Mouse hippocampus metabolites two hours after intraperitoneal LPS

Mice received an intraperitoneal injection of bacterial lipopolysaccharide (LPS), which triggers a systemic inflammatory response and sickness behaviour, including increased sleep. The hippocampus was collected two hours later at mid rest phase and compared with hippocampus from undisturbed mice collected at the same time of day. Polar metabolites were measured by HILIC LC-MS in negative ion mode.

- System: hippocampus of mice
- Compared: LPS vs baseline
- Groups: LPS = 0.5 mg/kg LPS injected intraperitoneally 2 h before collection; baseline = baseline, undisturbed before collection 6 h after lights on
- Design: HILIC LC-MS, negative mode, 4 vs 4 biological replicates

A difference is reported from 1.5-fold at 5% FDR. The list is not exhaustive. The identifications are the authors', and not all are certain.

Of 62 compounds compared, none was higher and 1 lower in “LPS” than in “baseline”.

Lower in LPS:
- Pyruvic acid | 3.8×, 4/4 agree

Pyruvic acid, the end product of glycolysis, is lower after LPS. Peripheral LPS acts on the brain largely through circulating cytokines and signalling across the blood-brain barrier, so these are early, indirect effects.